Homo sapiens Glutamine amidotransferase-like class 1 domain-containing protein 3, mitochondrial (GATD3) (entries 1 to 279 of 839)

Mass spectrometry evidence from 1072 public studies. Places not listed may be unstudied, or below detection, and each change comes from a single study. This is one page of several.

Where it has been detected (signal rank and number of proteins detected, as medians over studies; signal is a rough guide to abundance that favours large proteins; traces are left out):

• soleus muscle | no. 77 of 5800 (1 study)
• skin tumor | no. 120 of 6500 (1 study)
• right ventricle myocardium | no. 88 of 2600 (1 study)
• LGG275 astrocytoma cells | no. 150 of 5300 (1 study)
• left atrium | no. 160 of 5300 (1 study)
• left ventricle | no. 180 of 5000 (5 studies, 100 to 310)
• SET-2 cells | no. 210 of 5900 (1 study)
• type 1 skeletal muscle fibers | no. 120 of 1900 (1 study)
• interventricular septum | no. 210 of 5400 (1 study)
• 2-cell embryo | no. 240 of 6100 (1 study)
• gastric tumor tissue immune cells | no. 120 of 1600 (1 study)
• kidney cortex | no. 210 of 4600 (2 studies, 150 to 270)
• left ventricle myocardium | no. 160 of 2700 (3 studies, 140 to 1300)
• right atrium | no. 230 of 5200 (2 studies, 160 to 300)
• germinal vesicle oocytes | no. 250 of 6000 (1 study)
• cerebral cortex | no. 240 of 5500 (5 studies, 220 to 410)
• primary hepatocytes | no. 220 of 4900 (3 studies, 200 to 240)
• blastocyst | no. 240 of 5800 (1 study)
• heart left ventricle | no. 170 of 2800 (4 studies, 130 to 240)
• induced hepatocytes | no. 270 of 5900 (1 study)
• leukemic stem/progenitor cells | no. 310 of 7800 (1 study)
• B cells | no. 240 of 4400 (2 studies, 190 to 280)
• type 2 skeletal muscle fibers | no. 160 of 1900 (1 study)
• cerebellum | no. 230 of 3700 (3 studies, 210 to 780)
• mobilized peripheral blood CD34+ cells | no. 350 of 8300 (1 study)
• skeletal muscle fibers | no. 190 of 2400 (3 studies, 110 to 210)
• hepatocytes | no. 240 of 3800 (6 studies, 200 to 320)
• muscle-tendon tissue | no. 220 of 3000 (1 study)
• Mono-Mac-6 cells | no. 320 of 6000 (1 study)
• Kasumi-1 cells | no. 300 of 5200 (2 studies, 290 to 300)
• kidney | no. 190 of 2100 (5 studies, 110 to 570)
• liver spheroids | no. 320 of 5900 (1 study)
• MM6 cells | no. 320 of 5900 (1 study)
• naive B cells | no. 180 of 1800 (1 study)
• UT-7 cells | no. 330 of 5900 (1 study)
• dorsolateral prefrontal cortex | no. 240 of 2800 (1 study)
• hepatocyte-like cells | no. 270 of 3300 (1 study)
• kidney tubulointerstitium | no. 390 of 6800 (1 study)
• hepatocyte spheroids | no. 270 of 3200 (3 studies, 260 to 320)
• prostate cancer organoids | no. 420 of 7100 (1 study)
• ME-1 cells | no. 380 of 5800 (1 study)
• sensorimotor cortex | no. 280 of 3200 (1 study)
• heart | no. 300 of 3500 (4 studies, 260 to 460)
• myocardium | no. 270 of 2800 (1 study)
• KYSE-270 cells | no. 470 of 8300 (1 study)
• cardiac microtissue | no. 300 of 3300 (1 study)
• occipital artery | no. 340 of 4200 (1 study)
• peripheral blood leukemia cells | no. 390 of 5600 (3 studies, 370 to 410)
• HEL92.1.7 cells | no. 400 of 5800 (1 study)
• OVCAR-3 cells | no. 450 of 7300 (3 studies, 210 to 1400)
• gastric tumor tissue | no. 210 of 1500 (1 study)
• middle temporal gyrus | no. 310 of 3200 (1 study)
• acute myeloid leukemia cells | no. 360 of 4300 (1 study)
• peripheral blood AML blasts | no. 410 of 5500 (1 study)
• peripheral blood leukocytes | no. 360 of 4100 (1 study)
• paraganglioma | no. 330 of 3500 (1 study)
• OCI-Ly1 cells | no. 500 of 7900 (1 study)
• lung endothelial cells | no. 520 of 8500 (1 study)
• AML blasts | no. 430 of 5800 (2 studies, 420 to 450)
• pelvis bone marrow | no. 420 of 5500 (1 study)
• liver | no. 400 of 4700 (17 studies, middle half 250 to 680)
• left atrial appendage | no. 270 of 2200 (1 study)
• TT cells | no. 520 of 8100 (1 study)
• CD34+ hematopoietic stem/progenitor cells | no. 490 of 7000 (1 study)
• HEL cells | no. 430 of 5500 (1 study)
• transplanted colon organoids | no. 400 of 4700 (1 study)
• kidney endothelial cells | no. 540 of 8500 (1 study)
• right atrial appendage | no. 370 of 3900 (1 study)
• premotor cortex | no. 360 of 3700 (1 study)
• microglia | no. 510 of 7200 (1 study)
• liver endothelial cells | no. 560 of 8400 (1 study)
• cerebellar cortex | no. 240 of 1500 (1 study)
• blood outgrowth endothelial cells | no. 580 of 8300 (1 study)
• skeletal muscle | no. 330 of 2600 (12 studies, middle half 240 to 400)
• nasal epithelium ALI culture | no. 420 of 4300 (1 study)
• cardiac organoids | no. 470 of 5200 (2 studies, 220 to 720)
• iPSC-derived cardiomyocytes | no. 370 of 3300 (5 studies, 230 to 1400)
• hippocampus | no. 350 of 3000 (2 studies, 310 to 400)
• nasal epithelium ALI culture (Homo sapiens with Severe acute respiratory syndrome coronavirus 2) | no. 430 of 4300 (1 study)
• Flp-In T-REx 293 cells | no. 600 of 8300 (1 study)
• olfactory bulb | no. 360 of 3000 (2 studies, 330 to 400)
• HepaRG cells | no. 310 of 2200 (2 studies, 280 to 350)
• colon goblet cells | no. 550 of 6800 (1 study)
• kidney organoids | no. 430 of 4200 (1 study)
• cardiac endothelial cells | no. 620 of 8400 (1 study)
• temporal artery | no. 440 of 4200 (1 study)
• brain endothelial cells | no. 620 of 8500 (1 study)
• T-REx-293 cells | no. 570 of 7100 (2 studies, 470 to 660)
• PLB-985 cells | no. 520 of 5900 (1 study)
• SU.86.86 cells | no. 620 of 7900 (1 study)
• LP-1 cells | no. 640 of 8100 (1 study)
• brown adipocytes | no. 390 of 3100 (1 study)
• brain | no. 510 of 5100 (3 studies, 410 to 1200)
• adipose tissue mast cells | no. 400 of 3000 (1 study)
• CD34+ bone marrow cells | no. 470 of 4100 (1 study)
• MM.1S cells | no. 570 of 5900 (7 studies, 280 to 1400)
• 22Rv1 cells | no. 530 of 5100 (7 studies, 310 to 1400)
• LNCaP cells | no. 580 of 6000 (7 studies, 370 to 1100)
• ML-2 cells | no. 570 of 5800 (1 study)
• MOLT-4 cells | no. 590 of 6100 (1 study)
• bone marrow | no. 330 of 1900 (1 study)
• memory T cells | no. 570 of 5500 (1 study)
• gastric tumor stroma | no. 300 of 1500 (1 study)
• bone marrow leukemic blasts | no. 360 of 2200 (1 study)
• chronic lymphocytic leukemia cells | no. 470 of 3600 (2 studies, 420 to 520)
• granulosa cells | no. 500 of 4000 (4 studies, 370 to 1300)
• skin mast cells | no. 430 of 2900 (1 study)
• prostate | no. 400 of 2500 (3 studies, 340 to 660)
• OV231 cells | no. 680 of 7200 (1 study)
• PEO1 cells | no. 640 of 6300 (1 study)
• SIG-M5 cells | no. 610 of 5800 (1 study)
• AML cells | no. 620 of 6000 (3 studies, 240 to 1700)
• pheochromocytoma cells | no. 480 of 3600 (1 study)
• visceral adipose tissue | no. 380 of 2300 (3 studies, 200 to 640)
• frontal lobe | no. 440 of 3000 (1 study)
• patient-derived glioblastoma cells | no. 520 of 4100 (1 study)
• SK-N-SH cells | no. 470 of 3300 (1 study)
• thyroid gland | no. 430 of 2700 (2 studies, 370 to 490)
• valve interstitial cells | no. 730 of 7600 (1 study)
• prefrontal cortex | no. 590 of 5000 (2 studies, 540 to 640)
• colon mucosa | no. 510 of 3700 (4 studies, 430 to 600)
• MDA-MB-468 cells | no. 510 of 3600 (2 studies, 420 to 600)
• A-498 cells | no. 730 of 7400 (1 study)
• skull bone marrow | no. 560 of 4300 (1 study)
• iPSC-derived cardiac cells | no. 710 of 6800 (1 study)
• jejunal enterocytes | no. 690 of 6200 (1 study)
• EOL-1 cells | no. 670 of 5900 (1 study)
• choroid plexus organoids | no. 700 of 6300 (1 study)
• lymphoma cell lines | no. 850 of 9100 (1 study)
• IMR-32 cells | no. 500 of 3200 (1 study)
• naive T cells | no. 650 of 5400 (1 study)
• CD4+ CAR-T cells | no. 640 of 5100 (1 study)
• glioblastoma tumor | no. 500 of 3100 (1 study)
• pelvis | no. 660 of 5400 (1 study)
• MD55A3 cells | no. 790 of 7700 (1 study)
• KG-1 cells | no. 700 of 6000 (1 study)
• liver metastasis | no. 760 of 7000 (1 study)
• umbilical cord blood | no. 420 of 2200 (1 study)
• cancer cell lines | no. 780 of 7300 (1 study)
• MV4-11 cells | no. 720 of 6300 (6 studies, 460 to 1300)
• Merkel cell carcinoma xenograft tumor (Homo sapiens with Mus musculus) | no. 940 of 11000 (1 study)
• iPSC-derived neurons | no. 760 of 6800 (4 studies, 530 to 1400)
• conventional CD4+ T cells | no. 510 of 3000 (1 study)
• OCI-AML5 cells | no. 720 of 5900 (1 study)
• SKM-1 cells | no. 730 of 6000 (1 study)
• testis | no. 710 of 5700 (1 study)
• amygdala | no. 400 of 1700 (1 study)
• HEK293T cells (Homo sapiens with Severe acute respiratory syndrome coronavirus 2) | no. 700 of 5200 (1 study)
• HL-60 cells | no. 710 of 5400 (5 studies, 210 to 2600)
• OCI-AML2 cells | no. 700 of 5200 (2 studies, 650 to 760)
• pluripotent stem cell-derived neurons | no. 620 of 4100 (1 study)
• MOLM-13 cells | no. 840 of 7600 (2 studies, 600 to 1100)
• enteroids | no. 770 of 6300 (1 study)
• pancreatic cancer cell lines | no. 580 of 3500 (1 study)
• GP2d cells | no. 770 of 6200 (1 study)
• rectal cancer | no. 620 of 4000 (1 study)
• peripheral blood mononuclear cells | no. 760 of 5900 (5 studies, 220 to 2500)
• ovarian tumor | no. 840 of 7300 (3 studies, 740 to 940)
• pancreas | no. 590 of 3600 (4 studies, 270 to 630)
• iPSC-derived midbrain dopaminergic neurons | no. 810 of 6800 (2 studies, 740 to 890)
• vertebra | no. 750 of 5700 (1 study)
• iPSC-derived microglia | no. 550 of 3100 (3 studies, 250 to 960)
• monocyte-derived macrophages | no. 550 of 3100 (7 studies, 190 to 840)
• iPSC-derived myoblasts | no. 750 of 5700 (1 study)
• KG-1a cells | no. 770 of 6000 (1 study)
• CD3+ T cells | no. 560 of 3100 (1 study)
• hepatic progenitor cells | no. 580 of 3400 (1 study)
• HFFF2 cells | no. 820 of 6700 (1 study)
• SK-BR-3 cells | no. 680 of 4500 (2 studies, 600 to 760)
• aortic endothelial cells | no. 790 of 6100 (2 studies, 620 to 970)
• Huh7 xenograft tumor (Homo sapiens with Mus musculus) | no. 680 of 4400 (1 study)
• hepatic stellate cells | no. 820 of 6400 (1 study)
• RCC4 cells | no. 820 of 6300 (1 study)
• VL-17A cells | no. 810 of 6100 (1 study)
• EBC-1 cells | no. 870 of 7100 (1 study)
• skin organoid epidermis | no. 870 of 7100 (1 study)
• COR-L24 cells | no. 960 of 8500 (1 study)
• HEK293 cells | no. 790 of 5700 (42 studies, middle half 470 to 1300)
• iPSC-derived endothelial cells | no. 850 of 6700 (1 study)
• regulatory T cells | no. 580 of 3100 (1 study)
• NB4 cells | no. 730 of 4900 (2 studies, 580 to 880)
• MEG-01 cells | no. 890 of 7300 (2 studies, 480 to 1300)
• platelets | no. 540 of 2600 (6 studies, 490 to 780)
• brainstem | no. 670 of 4000 (1 study)
• PeTa cells | no. 640 of 3700 (1 study)
• SK-N-BE(2) cells | no. 860 of 6600 (2 studies, 650 to 1100)
• NCI-H23 cells | no. 830 of 6100 (2 studies, 730 to 940)
• vertebra bone marrow | no. 800 of 5400 (1 study)
• RPMI-8226 cells | no. 860 of 6200 (2 studies, 820 to 890)
• articular cartilage | no. 680 of 3800 (2 studies, 360 to 1000)
• colon | no. 650 of 3500 (6 studies, 490 to 940)
• OCI-AML3 cells | no. 720 of 4300 (3 studies, 460 to 790)
• PC-3 cells | no. 910 of 6900 (5 studies, 490 to 1400)
• SaOS-2 cells | no. 810 of 5400 (2 studies, 760 to 860)
• H4 cells | no. 790 of 5100 (1 study)
• LNCaP AI cells | no. 900 of 6700 (1 study)
• oocytes | no. 480 of 1900 (1 study)
• MCF-7 cells | no. 710 of 4100 (26 studies, middle half 460 to 1100)
• colon submucosa/wall | no. 610 of 3000 (1 study)
• JeKo-1 cells | no. 820 of 5500 (1 study)
• 1411H cells | no. 510 of 2100 (1 study)
• cartilage chondrocytes | no. 620 of 3100 (1 study)
• breast | no. 530 of 2300 (4 studies, 300 to 1600)
• iPSC-derived dopaminergic neurons | no. 1000 of 8800 (1 study)
• OPM-2 cells | no. 1000 of 8100 (1 study)
• SK-N-SH cells (Homo sapiens with Japanese encephalitis virus) | no. 640 of 3200 (1 study)
• QH cells | no. 670 of 3500 (1 study)
• intestinal organoid monolayers (Homo sapiens with microbial community) | no. 900 of 6300 (1 study)
• subcutaneous adipose tissue | no. 640 of 3100 (4 studies, 230 to 2400)
• AMO-1 cells | no. 590 of 2600 (1 study)
• proximal tubular epithelial cells | no. 920 of 6400 (1 study)
• K562 cells | no. 880 of 5900 (18 studies, middle half 640 to 1400)
• NB1 cells | no. 1100 of 8300 (2 studies, 900 to 1200)
• pancreatic islets | no. 840 of 5200 (2 studies, 500 to 1200)
• 451Lu cells | no. 730 of 4000 (1 study)
• frontal cortex | no. 460 of 1600 (3 studies, 320 to 1400)
• MUTZ-3 cells | no. 750 of 4200 (1 study)
• medulloblastoma | no. 980 of 7200 (1 study)
• NUGC cells | no. 550 of 2200 (1 study)
• low-grade serous ovarian carcinoma cell lines | no. 860 of 5500 (1 study)
• SK-N-SH cells (Homo sapiens with West Nile virus) | no. 660 of 3200 (1 study)
• HMy2.C1R cells | no. 1000 of 7700 (1 study)
• OV81.2 cells | no. 1000 of 7200 (1 study)
• HEK293T cells | no. 870 of 5500 (36 studies, middle half 680 to 1700)
• SH-SY5Y cells | no. 970 of 6800 (10 studies, middle half 890 to 1100)
• UPMM2 cells | no. 640 of 3000 (1 study)
• Expi293F cells | no. 690 of 3400 (1 study)
• medulloblastoma tumor | no. 1100 of 8300 (1 study)
• monocytes | no. 650 of 2900 (4 studies, 530 to 870)
• synovial fibroblasts | no. 930 of 6000 (1 study)
• kidney tubules | no. 850 of 5000 (1 study)
• colon organoids | no. 700 of 3300 (3 studies, 580 to 1200)
• SEM cells | no. 1100 of 8100 (1 study)
• Purkinje cells | no. 700 of 3400 (1 study)
• Ewing sarcoma cells | no. 1000 of 7300 (1 study)
• RS4;11 cells | no. 930 of 5800 (1 study)
• B-ALL cells | no. 520 of 1800 (1 study)
• lentoid bodies | no. 1100 of 8700 (1 study)
• high-grade glioma | no. 730 of 3500 (2 studies, 360 to 1100)
• dentate gyrus | no. 860 of 4900 (1 study)
• prostate cancer cells | no. 1000 of 7100 (3 studies, 220 to 1100)
• monocyte-derived dendritic cells | no. 570 of 2100 (1 study)
• iPSC-derived astrocytes | no. 1000 of 6800 (3 studies, 240 to 1500)
• urinary bladder | no. 840 of 4600 (1 study)
• SW480 and SW620 cells | no. 760 of 3700 (1 study)
• MKL-1 cells (Homo sapiens with Merkel cell polyomavirus) | no. 780 of 3900 (1 study)
• CuFi-5 cells | no. 760 of 3700 (1 study)
• placenta | no. 500 of 1600 (1 study)
• dermal interstitial fluid | no. 450 of 1300 (1 study)
• mammary epithelial and breast cancer cell lines | no. 820 of 4300 (1 study)
• BeWo b30 cells | no. 800 of 4000 (1 study)
• lymph node | no. 570 of 2000 (1 study)
• U-937 cells | no. 830 of 4400 (3 studies, 560 to 920)
• SD-1 cells | no. 950 of 5700 (1 study)
• tubulointerstitium | no. 450 of 1300 (1 study)
• SK-MEL-2 cells | no. 1000 of 6600 (1 study)
• adrenal medulla | no. 630 of 2400 (1 study)
• NUGC-4 cells | no. 620 of 2300 (1 study)
• colorectal tumor | no. 820 of 4000 (5 studies, 590 to 3000)
• sperm | no. 820 of 4000 (7 studies, 300 to 1600)
• bone marrow plasma cells | no. 910 of 4900 (2 studies, 410 to 1400)
• peripheral nerve | no. 280 of 450 (1 study)
• fibroblasts (Homo sapiens with Human betaherpesvirus 5) | no. 1100 of 6900 (1 study)
• prostate tumor xenograft | no. 500 of 1500 (1 study)
• proximal colon | no. 520 of 1600 (1 study)
• alveolar type 2 epithelial cells | no. 670 of 2600 (1 study)
• TEX cells | no. 1100 of 6800 (1 study)
• iPSC-derived macrophages | no. 880 of 4500 (4 studies, 360 to 1600)
• KCNR cells | no. 1200 of 8700 (1 study)
• gastric cancer cell lines | no. 1100 of 7500 (1 study)
• white matter | no. 590 of 2000 (4 studies, 420 to 750)
• pancreatic ductal adenocarcinoma xenograft (Homo sapiens with Mus musculus) | no. 700 of 2800 (1 study)
• exocrine pancreas | no. 1100 of 6700 (1 study)
• UPMM3 cells | no. 760 of 3200 (1 study)
• Ramos cells | no. 1100 of 6600 (3 studies, 890 to 1100)
• cerebral organoids | no. 950 of 5100 (8 studies, middle half 730 to 1100)
• intestine | no. 620 of 2200 (1 study)
• T cells | no. 830 of 3700 (5 studies, 380 to 1700)
• distal colon | no. 540 of 1600 (1 study)